Title: Tyrosine-protein phosphatase non-receptor type 1 (Ptpn1), Mus musculus (entries 1 to 163 of 326)

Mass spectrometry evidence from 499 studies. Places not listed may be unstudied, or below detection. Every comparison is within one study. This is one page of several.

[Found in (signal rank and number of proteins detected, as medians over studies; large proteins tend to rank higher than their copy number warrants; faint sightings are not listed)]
- spinal cord macrophages | #390 of 8400 (1 study)
- splenic red pulp macrophages | #520 of 6400 (1 study)
- Th2 cells | #630 of 7200 (2 studies, 370 to 890)
- J774A.1 cells | #620 of 5900 (1 study)
- cultured microglia | #690 of 7000 (1 study)
- spleen B cells | #630 of 5900 (2 studies, 560 to 710)
- bone marrow-derived dendritic cells | #460 of 2900 (2 studies, 410 to 500)
- marginal zone B cells | #600 of 4900 (1 study)
- splenic marginal zone B cells | #600 of 4900 (1 study)
- blood myeloid cells | #680 of 6000 (1 study)
- B16-F10 cells | #840 of 7400 (1 study)
- bone marrow-derived dendritic cells (Mus musculus with Murine coronavirus) | #490 of 2600 (1 study)
- γδT17 cells | #770 of 6100 (1 study)
- activated B cells | #900 of 7800 (2 studies, 750 to 1100)
- ML-1 cells | #870 of 7000 (1 study)
- bone marrow inflammatory monocytes | #900 of 6700 (1 study)
- lymph node T cells | #930 of 7000 (1 study)
- orthotopic ovarian tumor | #350 of 930 (1 study)
- T-cell blasts | #740 of 4100 (1 study)
- alveolar macrophages | #740 of 4000 (1 study)
- cytotoxic T cells | #960 of 6600 (5 studies, 910 to 1300)
- peritoneal exudate cells | #820 of 4700 (1 study)
- bone marrow neutrophils | #740 of 3700 (4 studies, 440 to 1300)
- microglia | #920 of 5600 (10 studies, middle half 710 to 950)
- Th17 cells | #840 of 4600 (2 studies, 450 to 1200)
- preosteoclasts | #940 of 5600 (1 study)
- immortalized macrophages | #880 of 4900 (1 study)
- lung neutrophils | #800 of 4000 (2 studies, 450 to 1200)
- thymus | #1200 of 7800 (3 studies, 810 to 1300)
- CD8+ T cells | #1100 of 6500 (15 studies, middle half 850 to 1400)
- spleen | #1100 of 6300 (12 studies, middle half 860 to 1400)
- monocytic MDSCs | #590 of 1900 (1 study)
- T cells | #1100 of 6100 (3 studies, 860 to 1400)
- immortalized bone marrow-derived macrophages | #1000 of 5100 (3 studies, 270 to 2400)
- glomeruli | #1400 of 9700 (1 study)
- CD4+ T cells | #1200 of 6600 (8 studies, middle half 990 to 1400)
- brain endothelial cells | #1200 of 5500 (3 studies, 1100 to 3300)
- kidney glomerulus | #1500 of 8800 (1 study)
- liver-recruited macrophages | #1100 of 4600 (1 study)
- KP-1 cells | #960 of 3600 (1 study)
- B cells | #1200 of 6000 (3 studies, 850 to 1900)
- peritoneal macrophages | #1300 of 6800 (1 study)
- bone marrow monocytes | #1000 of 4100 (1 study)
- peritoneal mast cells | #1100 of 4700 (1 study)
- activated splenocytes | #1100 of 5000 (1 study)
- pancreatic cancer organoids | #1200 of 5100 (1 study)
- osteoclasts | #950 of 3400 (1 study)
- activated T cells | #780 of 2300 (1 study)
- MIN6 cells | #1500 of 8300 (1 study)
- natural killer cells | #1100 of 4600 (2 studies, 970 to 1300)
- naive CD4+ T cells | #1000 of 3800 (3 studies, 980 to 1500)
- synovial fluid cells | #940 of 3100 (1 study)
- MH22a cells | #1400 of 6300 (1 study)
- bone marrow-derived macrophages | #1100 of 3600 (13 studies, middle half 910 to 1300)
- tenocytes | #1400 of 6200 (1 study)
- N9 microglia | #1400 of 6300 (1 study)
- hepatoma cells | #1700 of 8600 (1 study)
- embryo head | #1600 of 7400 (1 study)
- IMG microglial cells | #1600 of 7700 (2 studies, 1400 to 1800)
- BMA3.1A7 cells | #1400 of 5500 (1 study)
- Hoxb8-derived neutrophils | #1100 of 3900 (1 study)
- inhibitory forebrain neurons | #1100 of 3800 (1 study)
- BV-2 cells | #1500 of 6000 (5 studies, 910 to 1700)
- podocytes | #1400 of 5500 (2 studies, 1300 to 1500)
- induced regulatory T cells | #1200 of 3800 (1 study)
- splenic CD4+ T cells | #800 of 1700 (1 study)
- naive CD8+ T cells | #1300 of 4700 (2 studies, 980 to 1700)
- lineage-negative bone marrow cells | #1200 of 4000 (1 study)
- colon epithelial cells | #1600 of 6800 (3 studies, 930 to 1800)
- KPK cells | #1200 of 3700 (1 study)
- macrophages | #1500 of 5500 (2 studies, 970 to 2000)
- Hoxb8-derived macrophages | #1500 of 5100 (2 studies, 1300 to 1600)
- activated CD4+ T cells | #1400 of 4600 (2 studies, 1100 to 1700)
- cortical astrocytes | #1700 of 6500 (1 study)
- RAW264.7 cells | #1500 of 5100 (4 studies, 690 to 2500)
- liver sinusoidal endothelial cells | #1800 of 6500 (1 study)
- bEnd.3 cells | #1600 of 5300 (2 studies, 1600 to 1700)
- spermatogonia | #2000 of 7300 (1 study)
- E0771 cells | #1800 of 6000 (1 study)
- EpH4 cells | #980 of 1800 (1 study)
- bone marrow-derived macrophages (Mus musculus with Mycobacterium avium) | #1100 of 2100 (1 study)
- pancreatic islets | #1800 of 5900 (5 studies, 1300 to 2700)
- embryonic fibroblasts | #1800 of 5900 (22 studies, middle half 1600 to 2200)
- B16 cells | #1800 of 5600 (1 study)
- head | #1800 of 5800 (1 study)
- NSC-34 cells | #1900 of 6300 (1 study)
- adipose tissue | #1900 of 6500 (1 study)
- gonadal white adipocytes | #2100 of 7600 (1 study)
- bone marrow pro/pre-B cells | #1600 of 4200 (1 study)
- kidney abscess (Mus musculus with Staphylococcus aureus) | #1100 of 2100 (1 study)
- forebrain | #2100 of 7600 (1 study)
- neuroblastoma tumor | #2200 of 8200 (2 studies)
- glomerular endothelial cells | #1600 of 4000 (1 study)
- bone marrow | #1600 of 4400 (4 studies, 960 to 2100)
- fibroblasts | #2000 of 6400 (2 studies, 1800 to 2200)
- forebrain excitatory neurons | #1700 of 4700 (1 study)
- NCU10K cells | #1500 of 3600 (1 study)
- MutuDC cells | #2000 of 6400 (1 study)
- nucleus pulposus | #1700 of 4300 (1 study)
- blood progenitor cells | #2300 of 8300 (1 study)
- colon epithelium (Mus musculus with Citrobacter rodentium) | #2100 of 6300 (1 study)
- leukemia stem cells | #2000 of 6100 (2 studies, 1900 to 2200)
- lung | #2000 of 5800 (17 studies, middle half 1300 to 2500)
- LLC cells | #1900 of 5500 (1 study)
- MPC3 cells | #1300 of 2500 (1 study)
- embryo | #2000 of 5700 (1 study)
- lymph node fibroblastic reticular cells | #1400 of 2800 (1 study)
- AML cells | #2000 of 5600 (1 study)
- spinal cord stem cell cultures | #1900 of 4900 (1 study)
- cortical thymic epithelial cells | #1400 of 2900 (1 study)
- testis | #2000 of 5500 (8 studies, middle half 1900 to 2500)
- thoracic aorta | #2400 of 7900 (1 study)
- visceral adipose tissue | #2500 of 8700 (1 study)
- pre-B cells | #1500 of 3000 (2 studies, 1100 to 1900)
- cortical neurons | #2100 of 5800 (6 studies, 1400 to 2300)
- small cell lung cancer cells | #2100 of 5700 (1 study)
- lung adenocarcinoma cells | #2000 of 5500 (1 study)
- spermatocytes | #2300 of 7000 (1 study)
- tendon | #1700 of 3600 (1 study)
- hematopoietic progenitor cells | #2200 of 6600 (1 study)
- colon (Mus musculus with Citrobacter rodentium) | #1900 of 4700 (1 study)
- MEF cells | #2000 of 5100 (1 study)
- round spermatids | #2200 of 6100 (2 studies, 2100 to 2300)
- mesangial cells | #1600 of 3500 (1 study)
- paw skin | #2400 of 6900 (2 studies, 2200 to 2500)
- somites | #2500 of 7500 (1 study)
- AML12 cells | #2200 of 5800 (2 studies, 1500 to 2800)
- embryonic cerebral cortex | #2200 of 6200 (2 studies, 2000 to 2500)
- hepatocytes | #2400 of 7100 (2 studies)
- primary neurons | #2700 of 9200 (1 study)
- C2C12 cells | #2200 of 6100 (2 studies, 2100 to 2400)
- blood basophils | #1800 of 3700 (1 study)
- cultured hippocampal neurons | #1900 of 4400 (1 study)
- retinal progenitor cells | #2000 of 4700 (1 study)
- intestinal epithelial cells | #2500 of 7300 (1 study)
- calvaria | #2000 of 4600 (1 study)
- preMegE bone marrow progenitors | #1900 of 4200 (1 study)
- preCFU-E bone marrow progenitors | #2000 of 4400 (1 study)
- anterior presomitic mesoderm | #2600 of 7500 (1 study)
- cardiac outflow tract | #2300 of 6200 (1 study)
- hippocampal neurons | #2500 of 7300 (2 studies, 1800 to 3300)
- late 1-cell embryo | #2200 of 5200 (2 studies, 2000 to 2300)
- pancreas | #2600 of 7400 (2 studies, 2300 to 2900)
- lung tumor | #2100 of 5000 (2 studies, 2000 to 2300)
- late 2-cell embryo | #2200 of 5200 (2 studies, 2100 to 2200)
- CLU177 cells | #1900 of 4100 (1 study)
- pericytes | #2100 of 5000 (1 study)
- MII oocytes | #2200 of 5200 (2 studies, 1900 to 2500)
- liver endothelial cells | #1900 of 4100 (1 study)
- colon | #2800 of 8200 (4 studies, 2200 to 3900)
- RAW264.7 cells (Mus musculus with Streptococcus suis) | #1600 of 2800 (1 study)
- NIH-3T3 cells | #2200 of 5300 (6 studies, 1700 to 3800)
- mast cells | #2500 of 6600 (1 study)
- Neuro-2a cells | #2600 of 7200 (2 studies, 2400 to 2900)
- gastruloids | #2200 of 5000 (1 study)
- glomerulus | #2000 of 4200 (3 studies, 2000 to 2400)
- subcutaneous adipose tissue | #2500 of 6200 (2 studies, 2300 to 2600)
- GT1-7 cells | #1900 of 3700 (1 study)
- gastric epithelial cells | #2100 of 4400 (1 study)
- cortical neurons (Mus musculus with West Nile virus) | #2200 of 4800 (1 study)
- gonadal adipose tissue | #2600 of 6400 (1 study)
- brown adipose tissue | #2400 of 5400 (4 studies, 1300 to 3200)
- pulmonary artery smooth muscle cells | #1500 of 2200 (1 study)